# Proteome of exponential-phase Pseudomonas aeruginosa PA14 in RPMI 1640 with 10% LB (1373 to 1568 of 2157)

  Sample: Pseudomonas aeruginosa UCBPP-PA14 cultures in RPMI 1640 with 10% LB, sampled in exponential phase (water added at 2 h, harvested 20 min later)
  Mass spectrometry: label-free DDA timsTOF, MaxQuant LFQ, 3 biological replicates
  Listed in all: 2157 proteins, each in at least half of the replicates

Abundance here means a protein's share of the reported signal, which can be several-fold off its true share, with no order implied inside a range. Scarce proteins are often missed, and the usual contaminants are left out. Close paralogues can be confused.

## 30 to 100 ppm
  astE Succinylglutamate desuccinylase [Q02I61]
  atpB ATP synthase subunit a [Q02DE8]
  braG High-affinity branched-chain amino acid transport ATP-binding protein [A0A0H2Z7U9]
  cadR Putative transcriptional regulator CadR [A0A0H2ZEP1]
  cbrB Two-component response regulator CbrB [A0A0H2ZI15]
  cheB Protein-glutamate methylesterase/protein-glutamine glutaminase [A0A0H2Z912]
  chpA Histidine kinase [A0A0H2ZL32]
  coaX Type III pantothenate kinase [Q02T96]
  cpxR Putative transcriptional regulator in 2-component system [A0A0H2ZDR9]
  csaA CsaA protein [A0A0H2ZDQ5]
  cumB tRNA-specific adenosine deaminase [A0A0H2ZF22]
  deaD ATP-dependent RNA helicase DeaD [A0A0H2ZCI6]
  dnaE DNA polymerase III subunit alpha [A0A0H2ZEI5]
  dppD Di/tripeptide transport ATP-binding protein DppD [A0A0H2ZGN6]
  fdnG Formate dehydrogenase-O, major subunit [A0A0H2ZL50]
  fdxA Ferredoxin [A0A0H2ZEH4]
  fimL Pilin biosynthetic protein [A0A0H2ZA14]
  fruB Phosphocarrier protein HPr [A0A0H2ZEJ3]
  gdhA Glutamate dehydrogenase [A0A0H2ZHN0]
  glpD Glycerol-3-phosphate dehydrogenase [A0A0H2ZEE2]
  gpFII Putative phage tail tube protein [A0A0H2ZL04]
  hyi Putative hydroxypyruvate isomerase [A0A0H2ZLG7]
  kdsB 3-deoxy-manno-octulosonate cytidylyltransferase [Q02PE2]
  lepB Signal peptidase I [A0A0H2Z5X4]
  ligA DNA ligase [Q02K12]
  lipA Lipoyl synthase [Q02SG3]
  mexB Efflux pump membrane transporter [A0A0H2ZLB4]
  mexR Multidrug resistance operon repressor MexR [A0A0H2ZL40]
  narG Nitrate reductase (quinone) [A0A0H2ZFJ3]
  PA14_01500 Putative transcriptional regulator [A0A0H2ZK53]
  PA14_02020 Putative outer membrane porin [A0A0H2ZJY0]
  PA14_04380 Putative hydrolase [A0A0H2ZL29]
  PA14_04870 Putative peptidase [A0A0H2ZK22]
  PA14_05120 YggU family protein [A0A0H2ZL83]
  PA14_06150 PPM-type phosphatase domain-containing protein [A0A0H2ZLF5]
  PA14_06990 Putative exported protein [A0A0H2ZKG2]
  PA14_07380 DUF6985 domain-containing protein [A0A0H2ZL94]
  PA14_07660 UPF0229 protein PA14_07660 [Q02TH6]
  PA14_09610 Metallo-beta-lactamase domain-containing protein [A0A0H2ZGG7]
  PA14_12160 Putative murein transglycosylase [A0A0H2ZFU8]
  PA14_12450 Possible acyl-CoA dehydrogenase [A0A0H2ZEI7]
  PA14_15200 Putative TRAP-type C4-dicarboxylate transport [A0A0H2ZF56]
  PA14_16140 DUF2170 family protein [A0A0H2ZF40]
  PA14_17730 Putative carbon-nitrogen hydrolase family protein [A0A0H2ZDF4]
  PA14_19940 Secreted protein [A0A0H2ZEE0]
  PA14_20880 SelT/SelW/SelH family protein [A0A0H2ZDS9]
  PA14_23430 Putative heparinase [A0A0H2ZDM9]
  PA14_24310 Putative BNR/Asp-box repeat protein [A0A0H2ZDD6]
  PA14_24600 Putative carboxypeptidase [A0A0H2ZD29]
  PA14_24770 DUF883 domain-containing protein [A0A0H2ZBY5]
  PA14_25520 UPF0434 protein PA14_25520 [Q02PE3]
  PA14_27710 Dehydrogenase [A0A0H2ZCG1]
  PA14_29130 Putative ATPase, AAA family [A0A0H2ZB44]
  PA14_35300 Gluconate 2-dehydrogenase subunit 3 family protein [A0A0H2ZB37]
  PA14_43520 DUF4892 domain-containing protein [A0A0H2Z9A3]
  PA14_43720 Putative transcriptional regulator [A0A0H2Z9E9]
  PA14_44580 CbrC family protein [A0A0H2Z918]
  PA14_45190 Putative glycerol kinase [A0A0H2Z8J2]
  PA14_48860 DNA-3-methyladenine glycosylase I [A0A0H2Z721]
  PA14_50810 Probable outer membrane protein [A0A0H2Z6N3]
  PA14_53810 Activator of Hsp90 ATPase homologue 1/2-like C-terminal domain-containing protein [A0A0H2Z732]
  PA14_56540 Putative flavoprotein [A0A0H2ZFG1]
  PA14_57830 STAS domain-containing protein [A0A0H2ZGR0]
  PA14_59050 Nucleoid-associated protein PA14_59050 [Q02GN4]
  PA14_59610 Uncharacterized protein [A0A0H2ZH64]
  PA14_61010 DUF465 domain-containing protein [A0A0H2ZGF1]
  PA14_61130 Putative cytochrome c [A0A0H2ZHQ5]
  PA14_62240 Pentapeptide repeat-containing protein [A0A0H2ZHL2]
  PA14_62260 Cyclic nucleotide-binding domain-containing protein [A0A0H2ZHT5]
  PA14_62420 Putative zinc metallopeptidase [A0A0H2ZGS5]
  PA14_66760 Putative cell division protein [A0A0H2ZIQ4]
  PA14_68480 Chorismate mutase [A0A0H2ZJ04]
  PA14_68720 Thioesterase domain-containing protein [A0A0H2ZJ20]
  PA14_70550 Putative epimerase [A0A0H2ZJ47]
  PA14_70790 Putative two-component response regulator [A0A0H2ZJG2]
  pbpG D-alanyl-D-alanine-endopeptidase [A0A0H2Z7J3]
  pchF Pyochelin synthetase PchF [A0A0H2ZGJ4]
  pchG Pyochelin biosynthetic protein PchG [A0A0H2ZG63]
  pcm Protein-L-isoaspartate O-methyltransferase [Q02R96]
  pcrV Type III secretion protein PcrV [A0A0H2Z8G0]
  phnW 2-aminoethylphosphonate--pyruvate transaminase [Q02JF1]
  phzH Potential phenazine-modifying enzyme [A0A0H2ZJN6]
  pilJ Type IV pili methyl-accepting chemotaxis transducer PilJ [A0A0H2ZKI7]
  pilM Type 4 fimbrial biogenesis protein PilM [A0A0H2ZID6]
  pirA Siderophore receptor protein [A0A0H2Z7E4]
  pobA p-hydroxybenzoate hydroxylase [A0A0H2ZKQ9]
  popD Translocator outer membrane protein PopD [A0A0H2Z982]
  pqsH 2-heptyl-3-hydroxy-4(1H)-quinolone synthase [Q02N79]
  proB Glutamate 5-kinase [Q02GB2]
  pyoS3I Immunity protein S3I structureal protein [A0A0H2Z7R5]
  recC RecBCD enzyme subunit RecC [A0A0H2ZGL4]
  rlpA Endolytic peptidoglycan transglycosylase RlpA [A0A0H2ZFV1]
  rluA Ribosomal large subunit pseudouridine synthase A [A0A0H2ZCJ1]
  rluD Pseudouridine synthase [A0A0H2ZH46]
  rnc Ribonuclease 3 [Q02HS2]
  rnfC Ion-translocating oxidoreductase complex subunit C [A0A0H2ZEK4]
  rsmJ Ribosomal RNA small subunit methyltransferase J [Q02RF2]
  rubB Putative rubredoxin reductase [A0A0H2ZI97]
  ruvB Holliday junction branch migration complex subunit RuvB [Q02IC9]
  selD Selenide, water dikinase [A0A0H2Z9A9]
  smc Chromosome partition protein Smc [A0A0H2Z913]
  trpG Anthranilate synthase component II [A0A0H2ZLF8]
  ubiB Putative aromatic hydrocarbon reductase [A0A0H2ZJ48]
  ubiJ Ubiquinone biosynthesis accessory factor UbiJ [A0A0H2ZHH9]
  ugpQ Putative phosphodiesterase [A0A0H2ZD53]
  uspA Putative universal stress protein [A0A0H2Z9V8]
  uup ATP-binding protein Uup [A0A0H2ZD00]
  uvrD DNA helicase [A0A0H2ZJB0]
  wapQ Putative heptose kinase WapQ [A0A0H2ZHE7]
  ybaK Cys-tRNA(Pro)/Cys-tRNA(Cys) deacylase [A0A0H2ZEQ7]
  ycaL Putative putative Zn-dependent protease with chaperone function [A0A0H2ZKL4]
  ygaU Putative LysM domain protein [A0A0H2ZIP1]
  yhfP Putative alcohol dehydrogenase, zinc-containing [A0A0H2ZA23]
  yqjG Putative glutathione S-transferase [A0A0H2ZC02]
  zipA Cell division protein ZipA [Q02K11]

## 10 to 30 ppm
  acsB Acetyl-coenzyme A synthetase [A0A0H2ZGT3]
  algR Alginate biosynthesis regulatory protein AlgR [A0A0H2ZI20]
  arnB UDP-4-amino-4-deoxy-L-arabinose--oxoglutarate aminotransferase [Q02R23]
  bioB Biotin synthase [Q02TR6]
  ccmA Cytochrome c biogenesis ATP-binding export protein CcmA [A0A0H2Z8W4]
  coq7 3-demethoxyubiquinol 3-hydroxylase [Q02TB1]
  cysE Serine O-acetyltransferase [A0A0H2ZF79]
  cysG Siroheme synthase [Q02NA3]
  fabF2 3-oxoacyl-[acyl-carrier-protein] synthase 2 [A0A0H2Z8T3]
  fleQ Transcriptional regulator FleQ [A0A0H2Z7X4]
  flgM Anti-sigma-28 factor [A0A0H2ZE25]
  fusA2 Elongation factor G [A0A0H2Z9A2]
  glyA1 Serine hydroxymethyltransferase [A0A0H2ZIF8]
  holB DNA polymerase III subunit delta [A0A0H2ZD49]
  ispD 2-C-methyl-D-erythritol 4-phosphate cytidylyltransferase [Q02RA5]
  ksgA Ribosomal RNA small subunit methyltransferase A [A0A0H2ZKJ5]
  kynA Tryptophan 2,3-dioxygenase [Q02N70]
  lrp Leucine responsive regulatory protein [A0A0H2ZJD8]
  metXS Homoserine O-succinyltransferase [Q02U23]
  murG UDP-N-acetylglucosamine--N-acetylmuramyl-(pentapeptide) pyrophosphoryl-undecaprenol N-acetylglucosamine transferase [Q02H28]
  narH Respiratory nitrate reductase beta subuni [A0A0H2ZF54]
  nfxB Transcriptional regulatory protein NfxB [A0A0H2ZHF9]
  PA14_00160 Putative tetratricopeptide repeat domain [A0A0H2ZIW8]
  PA14_01150 DUF1795 domain-containing protein [A0A0H2ZJ35]
  PA14_01220 Uncharacterized protein [A0A0H2ZK33]
  PA14_01750 Putative hydrolase [A0A0H2ZJW1]
  PA14_01980 Putative transcriptional regulator, LysR family [A0A0H2ZK95]
  PA14_02060 Putative outer membrane protein [A0A0H2ZK89]
  PA14_04640 Putative SAM-dependent methyltransferase [A0A0H2ZL43]
  PA14_05440 Uncharacterized protein [A0A0H2ZL36]
  PA14_18600 Putative ABC transporter, ATP-binding protein [A0A0H2ZD99]
  PA14_22270 Possible recombinase [A0A0H2ZCH4]
  PA14_23950 Putative short-chain dehydrogenase [A0A0H2ZDF6]
  PA14_25040 Universal stress protein [A0A0H2ZD86]
  PA14_26550 Putative lipoprotein [A0A0H2ZCZ9]
  PA14_27930 PilZ domain-containing protein [A0A0H2ZBD9]
  PA14_27940 Putative two-component response regulator [A0A0H2ZCR0]
  PA14_29730 Putative two-component response regulator [A0A0H2ZC88]
  PA14_30070 Putative secretion system protein [A0A0H2ZC71]
  PA14_31500 Putative acyl-coenzyme A synthetases/AMP-(Fatty) acid ligases [A0A0H2ZBV3]
  PA14_44830 Putative polysaccharide deacetylase [A0A0H2Z904]
  PA14_45120 DUF1937 domain-containing protein [A0A0H2Z8J9]
  PA14_46540 phospholipase D [A0A0H2Z8A6]
  PA14_48730 Putative pirin protein [A0A0H2Z891]
  PA14_57060 Peptide chain release factor RF-3 [A0A0H2ZGN0]
  PA14_57180 Corrinoid adenosyltransferase [A0A0H2ZGW5]
  PA14_60570 DUF3015 domain-containing protein [A0A0H2ZHE5]
  PA14_60920 Putative cobalamin synthesis protein/P47K family protein [A0A0H2ZHH3]
  PA14_64030 DUF2333 family protein [A0A0H2ZI98]
  PA14_64900 Putative binding protein component of ABC transporter [A0A0H2ZI14]
  PA14_65640 Phytase-like domain-containing protein [A0A0H2ZI57]
  PA14_68510 Putative acyl-CoA dehydrogenase [A0A0H2ZIQ1]
  PA14_70010 Putative endoribonuclease L-PSP family protein [A0A0H2ZJD3]
  PA14_71230 Nuclear transport factor 2 family protein [A0A0H2ZJ78]
  PA14_71450 Lipoprotein [A0A0H2ZJ88]
  PA14_72360 Inhibitor of vertebrate lysozyme [A0A0H2ZJR7]
  PA14_72520 ribonucleoside-diphosphate reductase [A0A0H2ZJT2]
  PA14_72650 Putative transcriptional regulator [A0A0H2ZJL7]
  panE 2-dehydropantoate 2-reductase [A0A0H2Z9K5]
  pchB Chorismate mutase [A0A0H2ZGJ9]
  pcnB Poly(A) polymerase I [A0A0H2ZHV5]
  pctC Chemotactic transducer PctC [A0A0H2ZGG1]
  pilY1 Type IV pilus biogenesis factor PilY1 [Q02GC2]
  prmA Ribosomal protein L11 methyltransferase [Q02FH0]
  prmB 50S ribosomal protein L3 glutamine methyltransferase [A0A0H2Z8D9]
  psrA Transcriptional regulator PsrA [A0A0H2ZCY8]
  pth Peptidyl-tRNA hydrolase [Q02G02]
  ptsP Phosphoenolpyruvate--protein phosphotransferase [A0A0H2ZKE1]
  putP Sodium/proline symporter [A0A0H2Z7B9]
  rep ATP-dependent DNA helicase Rep [A0A0H2ZJC9]
  rluC Pseudouridine synthase [A0A0H2ZBU3]
  rsmI Ribosomal RNA small subunit methyltransferase I [A0A0H2ZGH3]
  srpL Putative sulfonate ABC transporter, periplasmic sulfonate-binding protein [A0A0H2ZBA5]
  trmJ tRNA (cytidine/uridine/adenosine-2'-O-)-methyltransferase TrmJ [A0A0H2ZF87]
  trpE Anthranilate synthase component 1 [A0A0H2ZLM7]
  ung Uracil-DNA glycosylase [Q02HQ1]
  ureB Urease subunit beta [Q02FF2]
  xcpQ General secretion pathway protein D [A0A0H2ZDH6]
  ygiM Putative SH3 domain protein [A0A0H2ZFX5]
  yrkI Uncharacterized protein [A0A0H2Z6G2]
  zapE Cell division protein ZapE [A0A0H2ZGZ2]